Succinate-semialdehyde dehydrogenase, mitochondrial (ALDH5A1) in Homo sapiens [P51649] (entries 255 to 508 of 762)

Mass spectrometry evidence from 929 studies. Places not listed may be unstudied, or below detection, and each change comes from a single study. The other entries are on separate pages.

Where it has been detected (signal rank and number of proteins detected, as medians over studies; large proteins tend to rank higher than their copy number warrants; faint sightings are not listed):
* small airway — #1300 of 2600 (1 study)
* hepatocyte-like cells — #1500 of 3300 (1 study)
* skin mast cells — #1400 of 2900 (1 study)
* Calu-3 cells (Homo sapiens with Severe acute respiratory syndrome coronavirus 2) — #2300 of 7400 (3 studies, 1700 to 2600)
* HCT-15 cells — #1900 of 5400 (1 study)
* NB1 cells — #2400 of 8300 (2 studies, 2400 to 2500)
* honeycomb cyst airway — #1600 of 3500 (1 study)
* Huh7 cells — #2300 of 7400 (9 studies, middle half 1900 to 3400)
* KM12C cells — #2200 of 6800 (1 study)
* CHLA-266 cells — #1400 of 2700 (1 study)
* lung — #1900 of 5300 (6 studies, 1500 to 2800)
* cultured cancer cells — #2500 of 8300 (1 study)
* NUGC-4 cells — #1300 of 2300 (1 study)
* A549 cells (Homo sapiens with Severe acute respiratory syndrome coronavirus 2) — #2100 of 6000 (2 studies, 2000 to 2300)
* T47D cells — #1700 of 3800 (7 studies, 870 to 2200)
* MNT-1 cells — #2100 of 5800 (2 studies, 1300 to 2900)
* SEM cells — #2500 of 8100 (1 study)
* air-liquid interface bronchial epithelial cultures (Homo sapiens with Rhinovirus C) — #1200 of 1900 (1 study)
* iPSC-derived macrophages — #1700 of 3700 (1 study)
* iPSC-derived podocytes — #1600 of 3400 (1 study)
* BE(2)-C cells — #2400 of 7400 (1 study)
* pelvis bone marrow — #2100 of 5500 (1 study)
* KM12L4a cells — #2100 of 5600 (1 study)
* bone marrow reticulocytes — #1200 of 1700 (1 study)
* SH-SY5Y cells — #2500 of 7500 (11 studies, middle half 2100 to 2600)
* PEER cells — #1700 of 3400 (1 study)
* glioma stem cells — #2700 of 8500 (2 studies, 1600 to 3700)
* PLB-985 cells — #2200 of 5900 (1 study)
* cardiac organoids — #2100 of 5200 (2 studies, 2000 to 2200)
* melanoma — #2500 of 7300 (3 studies, 2000 to 2900)
* THP-1 cells (Homo sapiens with Semliki Forest virus) — #2000 of 4900 (1 study)
* conventional CD4+ T cells — #1600 of 3000 (1 study)
* transplanted colon organoids — #2000 of 4700 (1 study)
* neural progenitor cells — #2300 of 6500 (4 studies, 1300 to 3100)
* HCC1937 cells — #1900 of 4100 (1 study)
* KURAMOCHI cells — #2100 of 5100 (1 study)
* glioblastoma primary cells — #1600 of 3200 (1 study)
* SK-OV-3 cells — #2000 of 4900 (2 studies, 1800 to 2300)
* CHME3 cells — #1800 of 3800 (1 study)
* MKN45 cells — #1400 of 2400 (1 study)
* pancreatic tumor epithelium — #1700 of 3200 (1 study)
* CD3+ T cells — #1600 of 3100 (1 study)
* memory T cells — #2200 of 5500 (1 study)
* SKOV3-IP1 cells — #2300 of 6300 (1 study)
* MV4-11 cells — #2400 of 6700 (5 studies, 2100 to 3300)
* BT-474 cells — #2300 of 5800 (4 studies, 1800 to 3800)
* HSB-2 cells — #1700 of 3300 (1 study)
* Huh1 cells — #2300 of 5900 (2 studies, 2000 to 2500)
* A549 cells (Homo sapiens with Human adenovirus C serotype 5) — #2200 of 5600 (1 study)
* pancreatic duct-like organoids — #2100 of 5200 (2 studies, 1900 to 2400)
* hepatic progenitor cells — #1700 of 3400 (1 study)
* NB4 cells — #2300 of 6000 (1 study)
* LNCaP-abl cells — #1300 of 1900 (1 study)
* HT-29 cells — #2900 of 9100 (3 studies, 2500 to 5100)
* Hep3B2.1-7 cells — #2400 of 6600 (1 study)
* WaGa cells (Homo sapiens with Merkel cell polyomavirus) — #1900 of 4200 (1 study)
* lymph node — #1400 of 2000 (1 study)
* LNCaP cells — #2400 of 6100 (4 studies, 1900 to 4100)
* iPSC-derived retinal pigment epithelium — #2600 of 7600 (1 study)
* OV231 cells — #2600 of 7200 (1 study)
* HEL cells — #2200 of 5500 (1 study)
* SW480 cells — #2600 of 7400 (6 studies, 1600 to 4600)
* kidney organoids — #1900 of 3800 (2 studies, 1500 to 2300)
* neural stem cell spheroids — #1600 of 2600 (1 study)
* THP-1 cells — #2400 of 6000 (11 studies, middle half 2200 to 2800)
* neural stem cells — #2800 of 8400 (2 studies, 2500 to 3100)
* HEK293T cells (Homo sapiens with Severe acute respiratory syndrome coronavirus 2) — #2200 of 5200 (1 study)
* Flp-In 293 cells — #2700 of 7700 (1 study)
* MKL-1 cells (Homo sapiens with Merkel cell polyomavirus) — #1900 of 3900 (1 study)
* LOUCY cells — #1900 of 3600 (1 study)
* COR-L24 cells — #2900 of 8500 (1 study)
* thrombus — #1500 of 2300 (1 study)
* HEL92.1.7 cells — #2400 of 5800 (1 study)
* SUP-T1 cells — #1600 of 2700 (2 studies, 1500 to 1800)
* HFFF2 cells (Homo sapiens with Human betaherpesvirus 5) — #2600 of 6800 (1 study)
* platelets — #1900 of 3500 (2 studies, 1500 to 2300)
* 92-1 cells — #1700 of 2900 (1 study)
* CD8+ T cells — #1500 of 2100 (1 study)
* prostate cancer organoids — #2700 of 7100 (1 study)
* PC-3 cells — #2400 of 5800 (10 studies, middle half 2200 to 3100)
* iris — #1700 of 2800 (1 study)
* RT-112 cells — #1600 of 2600 (2 studies, 1500 to 1700)
* ileum — #1900 of 3500 (1 study)
* hepatic stellate cells — #2600 of 6400 (1 study)
* SeAx cells — #1900 of 3500 (1 study)
* iPSC-derived cardiomyocytes — #2200 of 4600 (4 studies, 1300 to 3600)
* intestinal organoid monolayers (Homo sapiens with microbial community) — #2600 of 6300 (1 study)
* K562 cells — #2600 of 6200 (17 studies, middle half 2100 to 3200)
* intestine — #1700 of 2600 (1 study)
* organotypic epidermis — #2700 of 6700 (1 study)
* RKO cells — #2600 of 6500 (6 studies, 1800 to 3400)
* NCI-H660 cells — #3200 of 9500 (1 study)
* paraganglioma — #1900 of 3500 (1 study)
* PNT1A cells — #2400 of 5300 (1 study)
* HAP1 cells — #2800 of 7100 (11 studies, middle half 2200 to 3700)
* LM3 cells — #2400 of 5300 (1 study)
* KM12 cells — #2500 of 5500 (2 studies, 870 to 4100)
* A549 cells (Homo sapiens with Influenza A virus) — #3100 of 8600 (3 studies, 2600 to 3200)
* A549-ACE2 cells (Homo sapiens with Severe acute respiratory syndrome-related coronavirus) — #2300 of 4800 (1 study)
* SET-2 cells — #2600 of 5900 (1 study)
* KM12SM cells — #2800 of 6700 (1 study)
* P12-ICHIKAWA cells — #2000 of 3300 (1 study)
* A549-ACE2 cells (Homo sapiens with Severe acute respiratory syndrome coronavirus 2) — #2400 of 5200 (3 studies, 2300 to 2900)
* 2-cell embryo — #2600 of 6100 (1 study)
* skull bone marrow — #2200 of 4300 (1 study)
* iPSC-derived cardiac cells — #2800 of 6800 (1 study)
* NCI-H2030 cells — #2700 of 6200 (1 study)
* A549 cells — #2800 of 6700 (22 studies, middle half 2300 to 3000)
* regulatory T cells — #1900 of 3100 (1 study)
* Huh7 xenograft tumor (Homo sapiens with Mus musculus) — #2300 of 4400 (1 study)
* Panc 10.05 cells — #2600 of 5500 (1 study)
* MOLM-13 cells — #2600 of 5800 (3 studies, 1300 to 3400)
* MOLT-16 cells — #2000 of 3400 (1 study)
* U1 cells (Homo sapiens with Human immunodeficiency virus 1) — #2800 of 6400 (1 study)
* osteosarcoma cells — #2900 of 7100 (1 study)
* H1792 cells — #1900 of 2900 (1 study)
* DU145 cells — #2700 of 6200 (2 studies)
* T cells — #2100 of 3600 (2 studies, 1100 to 3100)
* EOL-1 cells — #2700 of 5900 (1 study)
* blood platelets — #2200 of 4100 (1 study)
* PeTa cells — #2100 of 3700 (1 study)
* OECM-1 cells — #2900 of 6700 (1 study)
* Expi293F cells — #2100 of 3400 (1 study)
* urothelial cells — #3100 of 7500 (1 study)
* urothelial cells (Homo sapiens with BK polyomavirus) — #3100 of 7500 (1 study)
* skin-derived mast cells — #2300 of 4100 (1 study)
* monocyte-derived mature dendritic cells (Homo sapiens with Human alphaherpesvirus 2) — #2200 of 3800 (1 study)
* SNU-423 cells — #2900 of 6600 (1 study)
* HEK293A cells — #2400 of 4400 (1 study)
* UT-7 cells — #2700 of 5900 (1 study)
* CCRF-CEM cells — #2200 of 3600 (1 study)
* ML-2 cells — #2700 of 5800 (1 study)
* osteoblasts — #3000 of 7100 (1 study)
* pheochromocytoma cells — #2200 of 3600 (1 study)
* THP-1 macrophages — #2900 of 6300 (2 studies, 1400 to 4300)
* cartilage chondrocytes — #2000 of 3100 (1 study)
* OVCAR-8 cells — #2900 of 6300 (2 studies, 2200 to 3600)
* HFFF2 cells — #3000 of 6700 (1 study)
* low-grade serous ovarian carcinoma cell lines — #2700 of 5500 (1 study)
* U2OS cells — #3100 of 7000 (10 studies, middle half 3000 to 3300)
* tonsil — #2600 of 5000 (1 study)
* vertebra bone marrow — #2700 of 5400 (1 study)
* HMy2.C1R cells — #3200 of 7700 (1 study)
* A549-ACE2 cells — #2700 of 5100 (3 studies, 2400 to 2800)
* ARPE-19 cells — #3400 of 8300 (1 study)
* SK-N-SH cells (Homo sapiens with Severe acute respiratory syndrome coronavirus 2) — #2500 of 4600 (1 study)
* SKM-1 cells — #2900 of 6000 (1 study)
* A2780 cells — #3200 of 7300 (3 studies, 3100 to 5000)
* SW620 cells — #3100 of 6800 (3 studies, 1600 to 3400)
* colon organoids — #3200 of 7500 (1 study)
* LS180 cells — #3900 of 11000 (1 study)
* CD4+ T cells — #3300 of 7700 (2 studies, 1800 to 4800)
* Hs 578T cells — #2900 of 5800 (1 study)
* olfactory mucosa — #2200 of 3300 (1 study)
* microglia — #3200 of 7200 (1 study)
* patient-derived glioblastoma cells — #2400 of 4100 (1 study)
* ME-1 cells — #2900 of 5800 (1 study)
* RPMI 8226 cells — #2700 of 4900 (1 study)
* intestinal epithelial cell monolayers — #2800 of 5500 (1 study)
* OE19 cells — #2200 of 3200 (1 study)
* kidney tubular epithelial cells — #3700 of 9200 (1 study)
* pluripotent stem cell-derived neurons — #2400 of 4100 (1 study)
* U251 cells — #2600 of 4500 (2 studies, 1700 to 3400)
* iPSC-derived astrocytes (Homo sapiens with JC polyomavirus) — #3300 of 7600 (1 study)
* A549 cells (Homo sapiens with Simian adenovirus Y25 with Severe acute respiratory syndrome coronavirus 2) — #3100 of 6400 (1 study)
* enteroids — #3100 of 6300 (1 study)
* OPM-2 cells — #3500 of 8100 (1 study)
* SW1990 cells — #3300 of 7000 (1 study)
* NIH:OVCAR-3 cells — #2800 of 4900 (1 study)
* GP2d cells — #3100 of 6200 (1 study)
* skull — #2800 of 5100 (1 study)
* EBC-1 cells — #3300 of 7100 (1 study)
* giant cell tumor of bone cells — #3300 of 7000 (1 study)
* LS174T cells — #3100 of 6000 (1 study)
* astrocytes — #3000 of 5600 (1 study)
* SK-N-BE(2) cells — #3200 of 6600 (2 studies, 3000 to 3500)
* cancer cell lines — #3400 of 6900 (2 studies, 3300 to 3400)
* induced regulatory T cells — #2400 of 3500 (1 study)
* A431 cells — #3600 of 7900 (3 studies, 3100 to 5300)
* D283 Med cells — #4000 of 9600 (1 study)
* HFFF-TERT fibroblasts (Homo sapiens with Human betaherpesvirus 5) — #3600 of 7800 (1 study)
* jejunal enteroids — #3400 of 6700 (1 study)
* H4 neuroglioma cells — #2400 of 3500 (1 study)
* H460 cells — #3300 of 6500 (1 study)
* epidermis of skin equivalent — #2500 of 3700 (1 study)
* luminal progenitor cells — #3200 of 5800 (1 study)
* pelvis — #3100 of 5400 (1 study)
* nasal mucosa — #2600 of 4000 (1 study)
* HCT116 cells — #3400 of 6700 (15 studies, middle half 2600 to 3900)
* N/TERT-1 keratinocytes — #3500 of 6900 (1 study)
* SK-N-BE(2) cells (Homo sapiens with Human alphaherpesvirus 3) — #3100 of 5600 (1 study)
* mature monocyte-derived dendritic cells (Homo sapiens with human herpesvirus 1) — #2600 of 3800 (1 study)
* bronchial epithelial cells — #2600 of 3700 (1 study)
* HMC3 cells — #3800 of 8100 (2 studies, 3600 to 4100)
* A549 cells (Homo sapiens with Influenza B virus) — #3100 of 5300 (1 study)
* anterior lens capsule — #3200 of 5500 (1 study)
* LS1034 cells — #3800 of 7900 (1 study)
* HCCLM3 cells — #3300 of 5800 (1 study)
* skin — #2900 of 4500 (4 studies, 1800 to 3600)
* astrocytes (Homo sapiens with Human immunodeficiency virus 1 with Severe acute respiratory syndrome coronavirus 2) — #3200 of 5600 (1 study)
* OKF6/TERT1 cells — #2800 of 4100 (1 study)
* astrocytes (Homo sapiens with Severe acute respiratory syndrome coronavirus 2) — #3300 of 5600 (1 study)
* cultured breast cell line — #3600 of 6900 (1 study)
* granulosa cells — #3200 of 5200 (2 studies)
* IGROV1 cells — #3200 of 5200 (1 study)
* BT-549 cells — #3800 of 7200 (2 studies, 2800 to 4700)
* oral squamous cell carcinoma — #3000 of 4600 (1 study)
* AMO-1 cells — #3200 of 5300 (1 study)
* A1847 cells — #3000 of 4400 (1 study)
* OV81.2 cells — #3800 of 7200 (1 study)
* EGI-1 cells — #3400 of 5800 (1 study)
* U-937 cells — #3600 of 6400 (3 studies, 1700 to 3900)
* CaOV3 cells — #3200 of 5000 (1 study)
* MCF10A cells — #3800 of 7300 (4 studies, 2000 to 4200)
* A673 cells — #3500 of 5900 (2 studies, 3200 to 3800)
* MDA-MB-231 cells — #3700 of 6600 (7 studies, 2100 to 4900)
* A-498 cells — #4000 of 7400 (1 study)
* SK-N-BE(2)-C cells — #3200 of 4700 (1 study)
* pancreatic stroma — #3400 of 5300 (1 study)
* ovarian clear cell carcinoma cells — #3600 of 6100 (1 study)
* bronchoalveolar lavage fluid — #3200 of 4600 (1 study)
* T2 cells — #3200 of 4700 (1 study)
* germinal vesicle oocytes — #3600 of 6000 (1 study)
* AGS cells — #3400 of 5300 (3 studies, 3200 to 4100)
* THP-1 macrophages (Homo sapiens with Vaccinia virus) — #4000 of 7200 (1 study)
* lentoid bodies — #4400 of 8700 (1 study)
* embryonic stem cells — #4500 of 9000 (3 studies, 3200 to 4900)
* vertebra — #3600 of 5700 (1 study)
* 1321N1 cells — #5000 of 11000 (1 study)
* LX-2 cells — #4100 of 7300 (2 studies, 4100 to 4200)
* cultured adipocytes — #3800 of 6000 (1 study)
* hESC-derived organoids — #4100 of 7200 (1 study)
* embryoid bodies — #4200 of 7200 (1 study)
* OCI-AML3 cells — #3900 of 6000 (1 study)
* Panc-1 cells — #4200 of 6800 (4 studies, 2900 to 5100)
* OCI-AML5 cells — #3900 of 5900 (1 study)
* articular chondrocytes — #4300 of 7200 (1 study)
* A375 cells — #4500 of 8000 (4 studies, 4200 to 4700)
* fibroblasts (Homo sapiens with Human betaherpesvirus 5) — #4200 of 6900 (1 study)
* renal proximal tubular epithelial cells — #4500 of 7500 (1 study)
* induced pluripotent stem cells — #4600 of 7900 (6 studies, 3600 to 6100)
* PSN1 cells — #5000 of 8900 (1 study)
* SK-MEL-147 cells — #4700 of 8000 (1 study)
* LNCaP AI cells — #4400 of 6700 (1 study)
* colon cancer cells — #4200 of 6100 (1 study)
* HT-1080 cells — #5000 of 8900 (1 study)
* renal proximal tubular epithelial cells (Homo sapiens with BK polyomavirus) — #4700 of 7500 (1 study)
* mesenchymal stem cells — #4800 of 7500 (1 study)
* bone marrow mesenchymal stem cells — #4700 of 7100 (1 study)
* NCI-H1568 cells — #4800 of 7200 (1 study)
* foreskin fibroblasts — #5400 of 9000 (1 study)
* head and neck squamous cell carcinoma tumor — #5500 of 9200 (1 study)
* placenta barrier model — #4900 of 7200 (1 study)
* hTERT RPE-1 cells — #5100 of 7800 (2 studies, 4900 to 5400)